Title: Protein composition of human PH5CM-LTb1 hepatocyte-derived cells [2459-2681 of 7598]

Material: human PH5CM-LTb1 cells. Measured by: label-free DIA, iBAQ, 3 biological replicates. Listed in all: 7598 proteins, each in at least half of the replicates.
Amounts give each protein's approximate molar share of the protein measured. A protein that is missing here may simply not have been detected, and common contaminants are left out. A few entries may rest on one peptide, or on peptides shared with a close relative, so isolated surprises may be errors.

Rank	Gene	Protein name	Amount (ppm)
2459	TRIM11	E3 ubiquitin-protein ligase TRIM11	21
2460	TRAPPC2L	Trafficking protein particle complex subunit 2-like protein	21
2461	AP1G1	AP-1 complex subunit gamma-1	21
2462	GID8	Glucose-induced degradation protein 8 homolog	21
2463	CORO7	Coronin-7	21
2464	ABCD3	ATP-binding cassette sub-family D member 3	21
2465	IGFBP4	Insulin-like growth factor-binding protein 4	21
2466	TRMT1	tRNA (guanine(26)-N(2))-dimethyltransferase	21
2467	SEC61A2	Protein transport protein Sec61 subunit alpha isoform 2	21
2468	LIG1	DNA ligase 1	21
2469	ATP6V1H	V-type proton ATPase subunit H	21
2470	SAP30BP	SAP30-binding protein	21
2471	FTO	Alpha-ketoglutarate-dependent dioxygenase FTO	21
2472	DERL2	Derlin-2	21
2473	CETN2	Centrin-2	21
2474	PPIE	Peptidyl-prolyl cis-trans isomerase E	21
2475	CSTF3	Cleavage stimulation factor subunit 3	21
2476	ASRGL1	Isoaspartyl peptidase/L-asparaginase	21
2477	ADA	Adenosine deaminase	21
2478	BUD23	18S rRNA (guanine-N(7))-methyltransferase	21
2479	ZNF593	Zinc finger protein 593	20
2480	PWP1	Periodic tryptophan protein 1 homolog	20
2481	HK2	Hexokinase-2	20
2482	RACGAP1	Rac GTPase-activating protein 1	20
2483	POP7	Ribonuclease P protein subunit p20	20
2484	ABI2	Abl interactor 2	20
2485	WDR74	WD repeat-containing protein 74	20
2486	SMARCE1	SWI/SNF-related matrix-associated actin-dependent regulator of chromatin subfamily E member 1	20
2487	MISP	Mitotic interactor and substrate of PLK1	20
2488	ENOPH1	Enolase-phosphatase E1	20
2489	DDX54	ATP-dependent RNA helicase DDX54	20
2490	TRIP6	Thyroid receptor-interacting protein 6	20
2491	PSAP	Prosaposin	20
2492	ISYNA1	Inositol-3-phosphate synthase 1	20
2493	MAX	Protein max	20
2494	NECAP1	Adaptin ear-binding coat-associated protein 1	20
2495	SRP19	Signal recognition particle 19 kDa protein	20
2496	MAD1L1	Mitotic spindle assembly checkpoint protein MAD1	20
2497	CBS	Cystathionine beta-synthase	20
2498	RBMS1	RNA-binding motif, single-stranded-interacting protein 1	20
2499	DNTTIP2	Deoxynucleotidyltransferase terminal-interacting protein 2	20
2500	FBLIM1	Filamin-binding LIM protein 1	20
2501	TBCD	Tubulin-specific chaperone D	20
2502	RTL8C	Retrotransposon Gag-like protein 8C	20
2503	RBFOX2	RNA binding protein fox-1 homolog 2	20
2504	TMEM165	Putative divalent cation/proton antiporter TMEM165	20
2505	IMPDH1	Inosine-5'-monophosphate dehydrogenase 1	20
2506	DDX50	ATP-dependent RNA helicase DDX50	20
2507	SRXN1	Sulfiredoxin-1	20
2508	PUM1	Pumilio homolog 1	20
2509	PSMG3	Proteasome assembly chaperone 3	20
2510	EMC8	ER membrane protein complex subunit 8	20
2511	DUSP12	Dual specificity protein phosphatase 12	20
2512	TMEM11	Transmembrane protein 11, mitochondrial	20
2513	NFS1	Cysteine desulfurase	20
2514	FAHD2A	Oxaloacetate tautomerase FAHD2A, mitochondrial	20
2515	RBBP9	Serine hydrolase RBBP9	20
2516	ALDH4A1	Delta-1-pyrroline-5-carboxylate dehydrogenase, mitochondrial	20
2517	NUDT16L1	Tudor-interacting repair regulator protein	20
2518	UBA5	Ubiquitin-like modifier-activating enzyme 5	20
2519	TMEM256	Transmembrane protein 256	20
2520	PPP1R8	Nuclear inhibitor of protein phosphatase 1	20
2521	RPS6KA3	Ribosomal protein S6 kinase alpha-3	20
2522	HDGFL2	Hepatoma-derived growth factor-related protein 2	20
2523	SMARCB1	SWI/SNF-related matrix-associated actin-dependent regulator of chromatin subfamily B member 1	20
2524	LNPK	Endoplasmic reticulum junction formation protein lunapark	20
2525	CWF19L1	CWF19-like protein 1	20
2526	RTCA	RNA 3'-terminal phosphate cyclase	20
2527	ISY1	Pre-mRNA-splicing factor ISY1 homolog	20
2528	ACACA	Acetyl-CoA carboxylase 1	20
2529	ARG2	Arginase-2, mitochondrial	20
2530	JMJD6	Bifunctional arginine demethylase and lysyl-hydroxylase JMJD6	20
2531	HEBP2	Heme-binding protein 2	20
2532	ATXN7L3B	Ataxin-7-like protein 3B	20
2533	SMAD3	Mothers against decapentaplegic homolog 3	20
2534	IFI35	Interferon-induced 35 kDa protein	20
2535	TRNT1	CCA tRNA nucleotidyltransferase 1, mitochondrial	20
2536	PTBP2	Polypyrimidine tract-binding protein 2	20
2537	XAB2	Pre-mRNA-splicing factor SYF1	20
2538	LEO1	RNA polymerase-associated protein LEO1	20
2539	YLPM1	YLP motif-containing protein 1	20
2540	PRXL2A	Peroxiredoxin-like 2A	20
2541	MTCL1	Microtubule cross-linking factor 1	20
2542	EIF4G3	Eukaryotic translation initiation factor 4 gamma 3	20
2543	AKT1S1	Proline-rich AKT1 substrate 1	20
2544	SF3B5	Splicing factor 3B subunit 5	20
2545	OVCA2	Esterase OVCA2	20
2546	FAM107B	Protein FAM107B	20
2547	ECI2	Enoyl-CoA delta isomerase 2	20
2548	GSKIP	GSK3B-interacting protein	20
2549	SMAP1	Stromal membrane-associated protein 1	20
2550	GNE	Bifunctional UDP-N-acetylglucosamine 2-epimerase/N-acetylmannosamine kinase	20
2551	CASP7	Caspase-7	20
2552	XRCC1	DNA repair protein XRCC1	19
2553	MORF4L1	Mortality factor 4-like protein 1	19
2554	RANBP2	E3 SUMO-protein ligase RanBP2	19
2555	NCSTN	Nicastrin	19
2556	YTHDF1	YTH domain-containing family protein 1	19
2557	MOCS2	Molybdopterin synthase sulfur carrier subunit	19
2558	THUMPD1	THUMP domain-containing protein 1	19
2559	SREK1	Splicing regulatory glutamine/lysine-rich protein 1	19
2560	FKBP14	Peptidyl-prolyl cis-trans isomerase FKBP14	19
2561	YY1	Transcriptional repressor protein YY1	19
2562	AAAS	Aladin	19
2563	RPUSD3	Mitochondrial mRNA pseudouridine synthase RPUSD3	19
2564	MRGBP	MRG/MORF4L-binding protein	19
2565	CCDC93	Coiled-coil domain-containing protein 93	19
2566	ELP3	Elongator complex protein 3	19
2567	POLD2	DNA polymerase delta subunit 2	19
2568	RAD18	E3 ubiquitin-protein ligase RAD18	19
2569	EMC3	ER membrane protein complex subunit 3	19
2570	SEC24B	Protein transport protein Sec24B	19
2571	METAP2	Methionine aminopeptidase 2	19
2572	PHF6	PHD finger protein 6	19
2573	LMCD1	LIM and cysteine-rich domains protein 1	19
2574	SMAP2	Stromal membrane-associated protein 2	19
2575	ME2	NAD-dependent malic enzyme, mitochondrial	19
2576	RAB12	Ras-related protein Rab-12	19
2577	CNOT2	CCR4-NOT transcription complex subunit 2	19
2578	RCN2	Reticulocalbin-2	19
2579	FN3KRP	Ketosamine-3-kinase	19
2580	CYB5B	Cytochrome b5 type B	19
2581	NOL6	Nucleolar protein 6	19
2582	CRNKL1	Crooked neck-like protein 1	19
2583	IAH1	Isoamyl acetate-hydrolyzing esterase 1 homolog	19
2584	LSM14A	Protein LSM14 homolog A	19
2585	LSG1	Large subunit GTPase 1 homolog	19
2586	AURKB	Aurora kinase B	19
2587	PRPF38B	Pre-mRNA-splicing factor 38B	19
2588	COMT	Catechol O-methyltransferase	19
2589	NEU1	Sialidase-1	19
2590	SENP3	Sentrin-specific protease 3	19
2591	PTGES2	Prostaglandin E synthase 2	19
2592	TRAPPC1	Trafficking protein particle complex subunit 1	19
2593	PLD3	5'-3' exonuclease PLD3	19
2594	RABGGTB	Geranylgeranyl transferase type-2 subunit beta	19
2595	ARPP19	cAMP-regulated phosphoprotein 19	19
2596	TOMM6	Mitochondrial import receptor subunit TOM6 homolog	19
2597	FBXL18	F-box/LRR-repeat protein 18	19
2598	PDPR	Pyruvate dehydrogenase phosphatase regulatory subunit, mitochondrial	19
2599	COPRS	Coordinator of PRMT5 and differentiation stimulator	19
2600	ISCA2	Iron-sulfur cluster assembly 2 homolog, mitochondrial	19
2601	DHPS	Deoxyhypusine synthase	19
2602	WDHD1	WD repeat and HMG-box DNA-binding protein 1	19
2603	MBD1	Methyl-CpG-binding domain protein 1	19
2604	EPS15	Epidermal growth factor receptor substrate 15	19
2605	PCK2	Phosphoenolpyruvate carboxykinase [GTP], mitochondrial	19
2606	NUP210	Nuclear pore membrane glycoprotein 210	19
2607	CTTNBP2NL	CTTNBP2 N-terminal-like protein	19
2608	SPATS2L	SPATS2-like protein	19
2609	MED15	Mediator of RNA polymerase II transcription subunit 15	19
2610	HIBCH	3-hydroxyisobutyryl-CoA hydrolase, mitochondrial	19
2611	CSNK1D	Casein kinase I isoform delta	19
2612	TTC4	Tetratricopeptide repeat protein 4	19
2613	GNA13	Guanine nucleotide-binding protein subunit alpha-13	19
2614	KIFC1	Kinesin-like protein KIFC1	19
2615	PDCD11	Protein RRP5 homolog	19
2616	GTF2A1	Transcription initiation factor IIA subunit 1	19
2617	CDK7	Cyclin-dependent kinase 7	19
2618	PVR	Poliovirus receptor	19
2619	SHTN1	Shootin-1	19
2620	PRPH	Peripherin	19
2621	TMEM214	Transmembrane protein 214	19
2622	NUBP2	Cytosolic Fe-S cluster assembly factor NUBP2	19
2623	BIN3	Bridging integrator 3	19
2624	SEC63	Translocation protein SEC63 homolog	19
2625	DCXR	L-xylulose reductase	19
2626	MOB1A	MOB kinase activator 1A	19
2627	HSPA13	Heat shock 70 kDa protein 13	19
2628	M6PR	Cation-dependent mannose-6-phosphate receptor	19
2629	LSM14B	Protein LSM14 homolog B	18
2630	SRPRA	Signal recognition particle receptor subunit alpha	18
2631	NR3C1	Glucocorticoid receptor	18
2632	NEDD4L	E3 ubiquitin-protein ligase NEDD4-like	18
2633	ZCCHC8	Zinc finger CCHC domain-containing protein 8	18
2634	NDUFB5	NADH dehydrogenase [ubiquinone] 1 beta subcomplex subunit 5, mitochondrial	18
2635	CDCA5	Sororin	18
2636	NIF3L1	NIF3-like protein 1	18
2637	ELP1	Elongator complex protein 1	18
2638	DCUN1D1	DCN1-like protein 1	18
2639	KDSR	3-ketodihydrosphingosine reductase	18
2640	CCDC9B	Coiled-coil domain-containing protein 9B	18
2641	PAXX	Protein PAXX	18
2642	TUBB4A	Tubulin beta-4A chain	18
2643	PHAX	Phosphorylated adapter RNA export protein	18
2644	CDC123	Translation initiation factor eIF2 assembly protein	18
2645	SNF8	Vacuolar-sorting protein SNF8	18
2646	MRPL40	Large ribosomal subunit protein mL40	18
2647	ZNF622	Cytoplasmic 60S subunit biogenesis factor ZNF622	18
2648	RBBP5	Retinoblastoma-binding protein 5	18
2649	ACADSB	Short/branched chain specific acyl-CoA dehydrogenase, mitochondrial	18
2650	SPAG9	C-Jun-amino-terminal kinase-interacting protein 4	18
2651	SEH1L	Nucleoporin SEH1	18
2652	NDUFS7	NADH dehydrogenase [ubiquinone] iron-sulfur protein 7, mitochondrial	18
2653	COMMD10	COMM domain-containing protein 10	18
2654	POFUT1	GDP-fucose protein O-fucosyltransferase 1	18
2655	UBASH3B	Ubiquitin-associated and SH3 domain-containing protein B	18
2656	SH3KBP1	SH3 domain-containing kinase-binding protein 1	18
2657	POLA2	DNA polymerase alpha subunit B	18
2658	NACC1	Nucleus accumbens-associated protein 1	18
2659	ADNP	Activity-dependent neuroprotector homeobox protein	18
2660	CPPED1	Serine/threonine-protein phosphatase CPPED1	18
2661	IRF2BP2	Interferon regulatory factor 2-binding protein 2	18
2662	SLTM	SAFB-like transcription modulator	18
2663	PLCB3	1-phosphatidylinositol 4,5-bisphosphate phosphodiesterase beta-3	18
2664	SMCHD1	Structural maintenance of chromosomes flexible hinge domain-containing protein 1	18
2665	MAGOH	Protein mago nashi homolog	18
2666	RPP30	Ribonuclease P protein subunit p30	18
2667	NRBP1	Nuclear receptor-binding protein	18
2668	CLPB	Mitochondrial disaggregase	18
2669	CSRP2	Cysteine and glycine-rich protein 2	18
2670	PCLAF	PCNA-associated factor	18
2671	ZNHIT2	Zinc finger HIT domain-containing protein 2	18
2672	POLR2A	DNA-directed RNA polymerase II subunit RPB1	18
2673	GNL2	Nucleolar GTP-binding protein 2	18
2674	IGFBP7	Insulin-like growth factor-binding protein 7	18
2675	MRPS5	Small ribosomal subunit protein uS5m	18
2676	SCARB2	Lysosome membrane protein 2	18
2677	SALL2	Sal-like protein 2	18
2678	NOC3L	Nucleolar complex protein 3 homolog	18
2679	HS1BP3	HCLS1-binding protein 3	18
2680	PPP2R1B	Serine/threonine-protein phosphatase 2A 65 kDa regulatory subunit A beta isoform	18
2681	INF2	Inverted formin-2	18